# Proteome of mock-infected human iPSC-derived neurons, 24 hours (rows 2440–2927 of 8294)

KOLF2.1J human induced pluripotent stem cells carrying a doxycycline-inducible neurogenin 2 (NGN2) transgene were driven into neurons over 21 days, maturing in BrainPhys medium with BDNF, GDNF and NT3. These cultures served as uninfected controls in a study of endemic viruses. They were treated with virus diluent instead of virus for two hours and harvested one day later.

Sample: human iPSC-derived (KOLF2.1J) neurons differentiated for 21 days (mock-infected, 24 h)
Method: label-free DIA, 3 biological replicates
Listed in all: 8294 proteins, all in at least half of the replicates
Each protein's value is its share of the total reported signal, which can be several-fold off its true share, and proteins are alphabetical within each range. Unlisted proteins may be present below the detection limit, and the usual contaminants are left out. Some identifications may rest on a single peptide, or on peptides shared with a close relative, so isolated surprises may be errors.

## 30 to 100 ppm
AARS2 (Alanine--tRNA ligase, mitochondrial); ABCB7 (Iron-sulfur clusters transporter ABCB7, mitochondrial); ACADSB (Short/branched chain specific acyl-CoA dehydrogenase, mitochondrial); ACO1 (Cytoplasmic aconitate hydratase); ADAP1 (Arf-GAP with dual PH domain-containing protein 1); AGRN (Agrin); AHCYL1 (S-adenosylhomocysteine hydrolase-like protein 1); AK2 (Adenylate kinase 2, mitochondrial); ALG1 (Chitobiosyldiphosphodolichol beta-mannosyltransferase); ANK3 (Ankyrin-3); ANKS1A (Ankyrin repeat and SAM domain-containing protein 1A); AP3S2 (AP-3 complex subunit sigma-2); APBA1/APBA2 (Amyloid-beta A4 precursor protein-binding family A member 1); APPL1 (DCC-interacting protein 13-alpha); ARHGEF2 (Rho guanine nucleotide exchange factor 2); ARIH2 (E3 ubiquitin-protein ligase ARIH2); ARL15 (ADP-ribosylation factor-like protein 15); ARPP19 (cAMP-regulated phosphoprotein 19); ARSB (Arylsulfatase B); ASPSCR1 (Tether containing UBX domain for GLUT4); ATG7 (Ubiquitin-like modifier-activating enzyme ATG7).
ATPAF1 (ATP synthase mitochondrial F1 complex assembly factor 1); ATPAF2 (ATP synthase mitochondrial F1 complex assembly factor 2); B3GAT2/B3GAT3 (Galactosylgalactosylxylosylprotein 3-beta-glucuronosyltransferase 2); BCAR1 (Breast cancer anti-estrogen resistance protein 1); BCKDHB (2-oxoisovalerate dehydrogenase subunit beta, mitochondrial); BCL7B/BCL7C/BCL7A (B-cell CLL/lymphoma 7 protein family member B); BLVRB (Flavin reductase (NADPH)); BPNT2 (Golgi-resident adenosine 3',5'-bisphosphate 3'-phosphatase); C11orf54 (Ester hydrolase C11orf54); C2CD4C (C2 calcium-dependent domain-containing protein 4C); CAMSAP3 (Calmodulin-regulated spectrin-associated protein 3); CAPNS2/CAPNS1 (Calpain small subunit 2); CC2D1A (Coiled-coil and C2 domain-containing protein 1A); CCDC47 (PAT complex subunit CCDC47); CCZ1B/CCZ1 (Vacuolar fusion protein CCZ1 homolog B); CD63 (CD63 antigen); CHCHD3 (MICOS complex subunit MIC19); CHMP1B (Charged multivesicular body protein 1b); CHMP3 (Charged multivesicular body protein 3); CHMP5 (Charged multivesicular body protein 5); CLGN (Calmegin).
CLTA (Clathrin light chain A); CLVS2 (Clavesin-2); CMIP (C-Maf-inducing protein); CNPY2 (Protein canopy homolog 2); COPS8 (COP9 signalosome complex subunit 8); COX20 (Cytochrome c oxidase assembly protein COX20, mitochondrial); COX6B1 (Cytochrome c oxidase subunit 6B1); COX7B (Cytochrome c oxidase subunit 7B, mitochondrial); CTIF (CBP80/20-dependent translation initiation factor); CTSC (Dipeptidyl peptidase 1); CYRIA (CYFIP-related Rac1 interactor A); DAPK1 (Death-associated protein kinase 1); DBI (Acyl-CoA-binding protein); DCBLD2 (Discoidin, CUB and LCCL domain-containing protein 2); DGUOK (Deoxyguanosine kinase, mitochondrial); DIS3 (Exosome complex exonuclease RRP44); DNAJB5 (DnaJ homolog subfamily B member 5); DNAJC13 (DnaJ homolog subfamily C member 13); DOCK3 (Dedicator of cytokinesis protein 3); DYRK1A/DYRK1B (Dual specificity tyrosine-phosphorylation-regulated kinase 1A); EEFSEC (Selenocysteine-specific elongation factor).
EIF2AK2 (Interferon-induced, double-stranded RNA-activated protein kinase); EIF4E2 (Eukaryotic translation initiation factor 4E type 2); ELP1 (Elongator complex protein 1); EMC2 (ER membrane protein complex subunit 2); ERAP1 (Endoplasmic reticulum aminopeptidase 1); ERH (Enhancer of rudimentary homolog); ERLIN1 (Erlin-1); EVL (Ena/VASP-like protein); EXOC8 (Exocyst complex component 8); EXOG (Nuclease EXOG, mitochondrial); EXOSC4 (Exosome complex component RRP41); FAAH (Fatty-acid amide hydrolase 1); FAHD2A/FAHD2B (Oxaloacetate tautomerase FAHD2A, mitochondrial); FBXO22 (F-box only protein 22); FECH (Ferrochelatase, mitochondrial); FIP1L1 (Pre-mRNA 3'-end-processing factor FIP1); FN3KRP (Ketosamine-3-kinase); FNTB (Protein farnesyltransferase subunit beta); FRY (Protein furry homolog); G6PC3 (Glucose-6-phosphatase 3); GABARAPL1 (Gamma-aminobutyric acid receptor-associated protein-like 1).
GBA1 (Lysosomal acid glucosylceramidase); GBE1 (1,4-alpha-glucan-branching enzyme); GFPT1 (Glutamine--fructose-6-phosphate aminotransferase [isomerizing] 1); GGA3 (ADP-ribosylation factor-binding protein GGA3); GLDC (Glycine dehydrogenase (decarboxylating), mitochondrial); GNG3 (Guanine nucleotide-binding protein G(I)/G(S)/G(O) subunit gamma-3); GOLGA2 (Golgin subfamily A member 2); GORASP2 (Golgi reassembly-stacking protein 2); GRPEL1 (GrpE protein homolog 1, mitochondrial); GTPBP4 (GTP-binding protein 4); HIP1R (Huntingtin-interacting protein 1-related protein); HSPBP1 (Hsp70-binding protein 1); HTRA3/HTRA2 (Serine protease HTRA3); HTT (Huntingtin); IAH1 (Isoamyl acetate-hydrolyzing esterase 1 homolog); IER3IP1 (Immediate early response 3-interacting protein 1); ITGA7 (Integrin alpha-7); KATNB1 (Katanin p80 WD40 repeat-containing subunit B1); KDELR1 (ER lumen protein-retaining receptor 1); LIN7A (Protein lin-7 homolog A); LRPAP1 (Alpha-2-macroglobulin receptor-associated protein).
MAP4K5 (Mitogen-activated protein kinase kinase kinase kinase 5); MAPK12 (Mitogen-activated protein kinase 12); MBOAT7 (Membrane-bound acylglycerophosphatidylinositol O-acyltransferase MBOAT7); MCCC2 (Methylcrotonoyl-CoA carboxylase beta chain, mitochondrial); MCM7 (DNA replication licensing factor MCM7); ME3 (NADP-dependent malic enzyme, mitochondrial); METAP2 (Methionine aminopeptidase 2); MEX3B/MEX3C/MEX3D/… (RNA-binding protein MEX3B); MPP3 (MAGUK p55 subfamily member 3); MPRIP (Myosin phosphatase Rho-interacting protein); MRPL13 (Large ribosomal subunit protein uL13m); MRPL4 (Large ribosomal subunit protein uL4m); MRPL44 (Large ribosomal subunit protein mL44); MRPL45 (Large ribosomal subunit protein mL45); MRPL46 (Large ribosomal subunit protein mL46); MRPL55 (Large ribosomal subunit protein mL55); MRPL9 (Large ribosomal subunit protein bL9m); MRPS10 (Small ribosomal subunit protein uS10m); MRPS14 (Small ribosomal subunit protein uS14m); MRPS16 (Small ribosomal subunit protein bS16m); MRPS25 (Small ribosomal subunit protein mS25).
MRPS33 (Small ribosomal subunit protein mS33); MRPS7 (Small ribosomal subunit protein uS7m); MRRF (Ribosome-recycling factor, mitochondrial); MRTO4 (mRNA turnover protein 4 homolog); MTA1 (Metastasis-associated protein MTA1); MTFR1L (Mitochondrial fission regulator 1-like); MTHFD2 (Bifunctional methylenetetrahydrofolate dehydrogenase/cyclohydrolase, mitochondrial); MTREX (Exosome RNA helicase MTR4); NACAD (NAC-alpha domain-containing protein 1); NAPG (Gamma-soluble NSF attachment protein); NDUFA7 (NADH dehydrogenase [ubiquinone] 1 alpha subcomplex subunit 7); NECAB2 (N-terminal EF-hand calcium-binding protein 2); NECTIN2 (Nectin-2); NF1 (Neurofibromin); NHP2 (H/ACA ribonucleoprotein complex subunit 2); NLGN4X/NLGN4Y (Neuroligin-4, X-linked); NRCAM (Neuronal cell adhesion molecule); NUDT16 (U8 snoRNA-decapping enzyme); NUDT4B/NUDT4 (Diphosphoinositol polyphosphate phosphohydrolase NUDT4B); NUP107 (Nuclear pore complex protein Nup107); NUP98 (Nuclear pore complex protein Nup98-Nup96).
OPA3 (Optic atrophy 3 protein); OSBPL11 (Oxysterol-binding protein-related protein 11); OSGEP (tRNA N6-adenosine threonylcarbamoyltransferase); OXA1L (Mitochondrial inner membrane protein OXA1L); PALLD (Palladin); PALM (Paralemmin-1); PCDHA3/PCDHA7/PCDHA6/… (Protocadherin alpha-3); PCDHGB6 (Protocadherin gamma-B6); PDE10A (cAMP and cAMP-inhibited cGMP 3',5'-cyclic phosphodiesterase 10A); PDK1 ([Pyruvate dehydrogenase (acetyl-transferring)] kinase isozyme 1, mitochondrial); PDPR (Pyruvate dehydrogenase phosphatase regulatory subunit, mitochondrial); PEA15 (Astrocytic phosphoprotein PEA-15); PGM3 (Phosphoacetylglucosamine mutase); PHF14 (PHD finger protein 14); PHF6 (PHD finger protein 6); PI4K2A (Phosphatidylinositol 4-kinase type 2-alpha); PICK1 (PRKCA-binding protein); PIGU (GPI-anchor transamidase component PIGU); PIP4K2A (Phosphatidylinositol 5-phosphate 4-kinase type-2 alpha); PITPNB (Phosphatidylinositol transfer protein beta isoform); PNPLA8 (Calcium-independent phospholipase A2-gamma).
POGZ (Pogo transposable element with ZNF domain); POLR1C (DNA-directed RNA polymerases I and III subunit RPAC1); POLR2B (DNA-directed RNA polymerase II subunit RPB2); PPIF (Peptidyl-prolyl cis-trans isomerase F, mitochondrial); PPP4R1 (Serine/threonine-protein phosphatase 4 regulatory subunit 1); PPP6C (Serine/threonine-protein phosphatase 6 catalytic subunit); PRCP (Lysosomal Pro-X carboxypeptidase); PRP4K (Serine/threonine-protein kinase PRP4 homolog); PSD2 (PH and SEC7 domain-containing protein 2); PSMD10 (26S proteasome non-ATPase regulatory subunit 10); PSPH (Phosphoserine phosphatase); PTBP3/PTBP1 (Polypyrimidine tract-binding protein 3); PTK2 (Focal adhesion kinase 1); PTMA (Prothymosin alpha); PTPN5 (Tyrosine-protein phosphatase non-receptor type 5); PTS (6-pyruvoyl tetrahydrobiopterin synthase); PUDP (Pseudouridine-5'-phosphatase); PWP1 (Periodic tryptophan protein 1 homolog); QTRT1 (Queuine tRNA-ribosyltransferase catalytic subunit 1); RAB4B (Ras-related protein Rab-4B); RAI14 (Ankycorbin).
RALBP1 (RalA-binding protein 1); RALGAPA1 (Ral GTPase-activating protein subunit alpha-1); RAPGEF1 (Rap guanine nucleotide exchange factor 1); RAPGEF6 (Rap guanine nucleotide exchange factor 6); RFK (Riboflavin kinase); RHOT2 (Mitochondrial Rho GTPase 2); RIMS2 (Regulating synaptic membrane exocytosis protein 2); RMC1 (Regulator of MON1-CCZ1 complex); RMND1 (Required for meiotic nuclear division protein 1 homolog); RNF214 (RING finger protein 214); RP2 (Protein XRP2); RPA2 (Replication protein A 32 kDa subunit); RPF2 (Ribosome production factor 2 homolog); RPRD1B (Regulation of nuclear pre-mRNA domain-containing protein 1B); RPS6KB1 (Ribosomal protein S6 kinase beta-1); SAFB2 (Scaffold attachment factor B2); SARS2 (Serine--tRNA ligase, mitochondrial); SCRIB (Protein scribble homolog); SCRN3 (Secernin-3); SEC23IP (SEC23-interacting protein); SELENOT (Thioredoxin reductase-like selenoprotein T).
SEMA6D (Semaphorin-6D); SERPINB7 (Serpin B7); SFMBT1 (Scm-like with four MBT domains protein 1); SGPL1 (Sphingosine-1-phosphate lyase 1); SH2B2 (SH2B adapter protein 2); SHPK (Sedoheptulokinase); SKIC2 (Superkiller complex protein 2); SLC12A5 (Solute carrier family 12 member 5); SLC25A20 (Mitochondrial carnitine/acylcarnitine carrier protein); SLC38A1 (Sodium-coupled neutral amino acid symporter 1); SLC5A7 (High affinity choline transporter 1); SLC7A6 (Y+L amino acid transporter 2); SLC8A2 (Sodium/calcium exchanger 2); SMAD4 (Mothers against decapentaplegic homolog 4); SMARCD1 (SWI/SNF-related matrix-associated actin-dependent regulator of chromatin subfamily D member 1); SMC1A (Structural maintenance of chromosomes protein 1A); SNRNP27 (U4/U6.U5 small nuclear ribonucleoprotein 27 kDa protein); SNRPB2 (U2 small nuclear ribonucleoprotein B''); SORCS2 (VPS10 domain-containing receptor SorCS2); SPCS1 (Signal peptidase complex subunit 1); SPOCK2 (Testican-2).
SQLE (Squalene monooxygenase); SRGAP1/SRGAP2B (SLIT-ROBO Rho GTPase-activating protein 1); SRPK2 (SRSF protein kinase 2); SRPRA (Signal recognition particle receptor subunit alpha); SRSF12 (Serine/arginine-rich splicing factor 12); STK32C (Serine/threonine-protein kinase 32C); SULF2 (Extracellular sulfatase Sulf-2); SUOX (Sulfite oxidase, mitochondrial); SUPT5H (Transcription elongation factor SPT5); SUPV3L1 (ATP-dependent RNA helicase SUPV3L1, mitochondrial); TACO1 (Translational activator of cytochrome c oxidase 1); TAF15 (TATA-binding protein-associated factor 2N); TBC1D17 (TBC1 domain family member 17); TBC1D9B (TBC1 domain family member 9B); TBCEL (Tubulin-specific chaperone cofactor E-like protein); TBCK (TBC domain-containing protein kinase-like protein); TBRG4 (FAST kinase domain-containing protein 4); TDRKH (Tudor and KH domain-containing protein); THUMPD1 (THUMP domain-containing protein 1); TIMM17B (Mitochondrial import inner membrane translocase subunit Tim17-B); TJP1 (Tight junction protein 1).
TMEFF2 (Tomoregulin-2); TMLHE (Trimethyllysine dioxygenase, mitochondrial); TNIK (TRAF2 and NCK-interacting protein kinase); TOM1 (Target of Myb1 membrane trafficking protein); TOMM20 (Mitochondrial import receptor subunit TOM20 homolog); TOMM40L (Mitochondrial import receptor subunit TOM40B); TOR1AIP1 (Torsin-1A-interacting protein 1); TP53I3 (Quinone oxidoreductase PIG3); TPR (Nucleoprotein TPR); TRAPPC3 (Trafficking protein particle complex subunit 3); TSC2 (Tuberin); TTC9 (Tetratricopeptide repeat protein 9A); TTYH3 (Protein tweety homolog 3); TXNL4A (Thioredoxin-like protein 4A); U2SURP (U2 snRNP-associated SURP motif-containing protein); UBASH3A (Ubiquitin-associated and SH3 domain-containing protein A); UBE2E1 (Ubiquitin-conjugating enzyme E2 E1); UBE2G1 (Ubiquitin-conjugating enzyme E2 G1); UBP1 (Upstream-binding protein 1); UBXN6 (UBX domain-containing protein 6); UCHL3 (Ubiquitin carboxyl-terminal hydrolase isozyme L3).
UGDH (UDP-glucose 6-dehydrogenase); UNC13B (Protein unc-13 homolog B); UNC5C (Netrin receptor UNC5C); UQCC1 (Ubiquinol-cytochrome c reductase complex assembly factor 1); USP12 (Ubiquitin carboxyl-terminal hydrolase 12); VAV3 (Guanine nucleotide exchange factor VAV3); VPS26C (Vacuolar protein sorting-associated protein 26C); VPS33B (Vacuolar protein sorting-associated protein 33B); VRK1 (Serine/threonine-protein kinase VRK1); WASHC4 (WASH complex subunit 4); WDFY1 (WD repeat and FYVE domain-containing protein 1); WDFY3 (WD repeat and FYVE domain-containing protein 3); ZC3H15 (Zinc finger CCCH domain-containing protein 15).

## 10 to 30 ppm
ABCA3 (Phospholipid-transporting ATPase ABCA3); ACOT8 (Acyl-coenzyme A thioesterase 8); ADGRL2 (Adhesion G protein-coupled receptor L2); ADNP (Activity-dependent neuroprotector homeobox protein); AGO4/AGO2/AGO1/… (Protein argonaute-4); AKAP8L (A-kinase anchor protein 8-like); AMER2 (APC membrane recruitment protein 2); ANKRD13A (Ankyrin repeat domain-containing protein 13A); AP3M2 (AP-3 complex subunit mu-2); AP5Z1 (AP-5 complex subunit zeta-1); ARHGEF11 (Rho guanine nucleotide exchange factor 11); ARL2BP (ADP-ribosylation factor-like protein 2-binding protein); ARL4C (ADP-ribosylation factor-like protein 4C); ARMC8 (Armadillo repeat-containing protein 8); ARMCX2 (Armadillo repeat-containing X-linked protein 2); ARMT1 (Damage-control phosphatase ARMT1); ATP2B2 (Plasma membrane calcium-transporting ATPase 2); ATP2C1 (Calcium-transporting ATPase type 2C member 1); ATXN3 (Ataxin-3); BABAM2 (BRISC and BRCA1-A complex member 2); BAG5 (BAG family molecular chaperone regulator 5); BCL2L13 (Bcl-2-like protein 13); CARMIL2 (Capping protein, Arp2/3 and myosin-I linker protein 2); CCDC22 (Coiled-coil domain-containing protein 22).
CCDC88A (Girdin); CCNY (Cyclin-Y); CD151 (CD151 antigen); CDC42EP4 (Cdc42 effector protein 4); CELF4 (CUGBP Elav-like family member 4); CHAMP1 (Chromosome alignment-maintaining phosphoprotein 1); CLINT1 (Clathrin interactor 1); CLPTM1L (Lipid scramblase CLPTM1L); CNTNAP5 (Contactin-associated protein-like 5); COA7 (Cytochrome c oxidase assembly factor 7); COG6 (Conserved oligomeric Golgi complex subunit 6); COX5A (Cytochrome c oxidase subunit 5A, mitochondrial); CPSF1 (Cleavage and polyadenylation specificity factor subunit 1); CPSF3 (Cleavage and polyadenylation specificity factor subunit 3); CUL4A (Cullin-4A); CYFIP1 (Cytoplasmic FMR1-interacting protein 1); DCUN1D2/DCUN1D1 (DCN1-like protein 2); DNAJC7 (DnaJ homolog subfamily C member 7); DNMT3A (DNA (cytosine-5)-methyltransferase 3A); DOCK11 (Dedicator of cytokinesis protein 11); DRG2 (Developmentally-regulated GTP-binding protein 2); EFL1 (Elongation factor-like GTPase 1); EFR3B (Protein EFR3 homolog B); EIF1B/EIF1 (Eukaryotic translation initiation factor 1b).
ERMP1 (Endoplasmic reticulum metallopeptidase 1); FAM117B (Protein FAM117B); FAM120B (Constitutive coactivator of peroxisome proliferator-activated receptor gamma); FAM3C (Protein FAM3C); FBXL16 (F-box/LRR-repeat protein 16); FBXO44 (F-box only protein 44); GABBR1 (Gamma-aminobutyric acid type B receptor subunit 1); GABBR2 (Gamma-aminobutyric acid type B receptor subunit 2); GCLC (Glutamate--cysteine ligase catalytic subunit); GET1 (Guided entry of tail-anchored proteins factor 1); GLUL (Glutamine synthetase); GMIP (GEM-interacting protein); GMPPA (Mannose-1-phosphate guanylyltransferase regulatory subunit alpha); GPC1 (Glypican-1); GRM2 (Metabotropic glutamate receptor 2); GRSF1 (G-rich sequence factor 1); H2AC4/H2AC6/H2AC25 (Histone H2A type 1-B/E); HABP4 (Intracellular hyaluronan-binding protein 4); HCCS (Holocytochrome c-type synthase); HCN3/HCN1/HCN4 (Potassium/sodium hyperpolarization-activated cyclic nucleotide-gated channel 3); HEXA (Beta-hexosaminidase subunit alpha); HMGN1 (Non-histone chromosomal protein HMG-14); IFIT5 (Interferon-induced protein with tetratricopeptide repeats 5); ILK (Scaffold protein ILK).
ITM2C (Integral membrane protein 2C); ITPK1 (Inositol-tetrakisphosphate 1-kinase); IWS1 (Protein IWS1 homolog); JAM3 (Junctional adhesion molecule C); KALRN (Kalirin); KBTBD6/KBTBD7 (Kelch repeat and BTB domain-containing protein 6); KDM3B (Lysine-specific demethylase 3B); KIF16B (Kinesin-like protein KIF16B); KLC4 (Kinesin light chain 4); KLHL42 (Kelch-like protein 42); L2HGDH (L-2-hydroxyglutarate dehydrogenase, mitochondrial); LCLAT1 (Lysocardiolipin acyltransferase 1); LDB1 (LIM domain-binding protein 1); LPCAT4 (Lysophospholipid acyltransferase LPCAT4); LRRC8A (Volume-regulated anion channel subunit LRRC8A); LRRFIP2 (Leucine-rich repeat flightless-interacting protein 2); LSM7 (U6 snRNA-associated Sm-like protein LSm7); MANF (Mesencephalic astrocyte-derived neurotrophic factor); MAPK15 (Mitogen-activated protein kinase 15); MCAM (Cell surface glycoprotein MUC18); MCM3 (DNA replication licensing factor MCM3); MDGA1 (MAM domain-containing glycosylphosphatidylinositol anchor protein 1); MEST (Mesoderm-specific transcript homolog protein); MINPP1 (Multiple inositol polyphosphate phosphatase 1).
MORC2 (ATPase MORC2); MRPL18 (Large ribosomal subunit protein uL18m); MRPL21 (Large ribosomal subunit protein bL21m); MRPS2 (Small ribosomal subunit protein uS2m); MRPS23 (Small ribosomal subunit protein mS23); MRPS30 (Large ribosomal subunit protein mL65); MTA2 (Metastasis-associated protein MTA2); MTMR7 (Phosphatidylinositol-3-phosphate phosphatase MTMR7); MYBBP1A (Myb-binding protein 1A); NAA35 (N-alpha-acetyltransferase 35, NatC auxiliary subunit); NBAS (NBAS subunit of NRZ tethering complex); NCK1 (SH2/SH3 adapter protein NCK1); NDRG1 (Protein NDRG1); NDUFAB1 (Acyl carrier protein, mitochondrial); NDUFAF2 (NADH dehydrogenase [ubiquinone] 1 alpha subcomplex assembly factor 2); NDUFAF4 (NADH dehydrogenase [ubiquinone] 1 alpha subcomplex assembly factor 4); NISCH (Nischarin); NKIRAS2 (NF-kappa-B inhibitor-interacting Ras-like protein 2); NRM (Nurim); NTMT1 (N-terminal Xaa-Pro-Lys N-methyltransferase 1); NUDCD2 (NudC domain-containing protein 2); NUP54 (Nucleoporin p54); OCIAD1 (OCIA domain-containing protein 1); OSBPL6 (Oxysterol-binding protein-related protein 6).
OXR1 (Oxidation resistance protein 1); PACS2 (Phosphofurin acidic cluster sorting protein 2); PCDHB3/PCDHB2 (Protocadherin beta-3); PCNP (PEST proteolytic signal-containing nuclear protein); PCYT1A (Choline-phosphate cytidylyltransferase A); PDE1B (Dual specificity calcium/calmodulin-dependent 3',5'-cyclic nucleotide phosphodiesterase 1B); PDE4B (3',5'-cyclic-AMP phosphodiesterase 4B); PDZRN3 (E3 ubiquitin-protein ligase PDZRN3); PELO (Protein pelota homolog); PES1 (Pescadillo homolog); PEX5L (PEX5-related protein); PLA2G15 (Lysosomal phospholipase A and acyltransferase); PLEKHD1 (Pleckstrin homology domain-containing family D member 1); PLGRKT (Plasminogen receptor (KT)); PLXNA3 (Plexin-A3); POLDIP3 (Polymerase delta-interacting protein 3); POLR2E (DNA-directed RNA polymerases I, II, and III subunit RPABC1); PPM1F (Protein phosphatase 1F); PPM1L (Protein phosphatase 1L); PRDX4 (Peroxiredoxin-4); PRPF38B (Pre-mRNA-splicing factor 38B); PRPSAP1 (Phosphoribosyl pyrophosphate synthase-associated protein 1); PRTFDC1 (Phosphoribosyltransferase domain-containing protein 1); PTEN (Phosphatidylinositol 3,4,5-trisphosphate 3-phosphatase and dual-specificity protein phosphatase PTEN).
PXN (Paxillin); R3HCC1 (R3H and coiled-coil domain-containing protein 1); RAB30 (Ras-related protein Rab-30); RANBP2/RGPD5/RGPD8 (E3 SUMO-protein ligase RanBP2); RAPGEF3/RAPGEF4 (Rap guanine nucleotide exchange factor 3); RBM26 (RNA-binding protein 26); RCN1 (Reticulocalbin-1); RPA1 (Replication protein A 70 kDa DNA-binding subunit); RRAGC (Ras-related GTP-binding protein C); RRP12 (RRP12-like protein); SAMD14 (Sterile alpha motif domain-containing protein 14); SDR39U1 (Epimerase family protein SDR39U1); SEC23B (Protein transport protein Sec23B); SEMA3D (Semaphorin-3D); SLC44A2 (Choline transporter-like protein 2); SLC8A1 (Sodium/calcium exchanger 1); SLC9A6 (Sodium/hydrogen exchanger 6); SMCHD1 (Structural maintenance of chromosomes flexible hinge domain-containing protein 1); SNW1 (SNW domain-containing protein 1); SNX24/SNX22 (Sorting nexin-24); SORBS2 (Sorbin and SH3 domain-containing protein 2); SORT1 (Sortilin); SPAG9 (C-Jun-amino-terminal kinase-interacting protein 4); SPG7 (Mitochondrial inner membrane m-AAA protease component paraplegin).
SSBP3/SSBP2/SSBP4 (Single-stranded DNA-binding protein 3); SVBP (Small vasohibin-binding protein); SVOP (Synaptic vesicle 2-related protein); SYT13 (Synaptotagmin-13); TAOK2/TAOK1 (Serine/threonine-protein kinase TAO2); TBPL1 (TATA box-binding protein-like 1); TCF25 (Ribosome quality control complex subunit TCF25); TCP11L1 (T-complex protein 11-like protein 1); THEM6 (Protein THEM6); TLE1/TLE4 (Transducin-like enhancer protein 1); TMEM132E (Transmembrane protein 132E); TMEM160 (Transmembrane protein 160); TOM1L2 (TOM1-like protein 2); TRAPPC2B/TRAPPC2 (Trafficking protein particle complex subunit 2B); TRAPPC2L (Trafficking protein particle complex subunit 2-like protein); TRAPPC9 (Trafficking protein particle complex subunit 9); TXLNA (Alpha-taxilin); UBR1 (E3 ubiquitin-protein ligase UBR1); UBXN4 (UBX domain-containing protein 4); USP32 (Ubiquitin carboxyl-terminal hydrolase 32); VKORC1 (Vitamin K epoxide reductase complex subunit 1); VPS50 (Syndetin); VPS8 (Vacuolar protein sorting-associated protein 8 homolog); WASF3 (Actin-binding protein WASF3).
WDR13 (WD repeat-containing protein 13); WDR26 (WD repeat-containing protein 26); WDR5 (WD repeat-containing protein 5); WIPF2 (WAS/WASL-interacting protein family member 2); XKR7 (XK-related protein 7); YARS2 (Tyrosine--tRNA ligase, mitochondrial); YIF1A (Protein YIF1A); YIF1B (Protein YIF1B); YIPF5 (Protein YIPF5); YLPM1 (YLP motif-containing protein 1).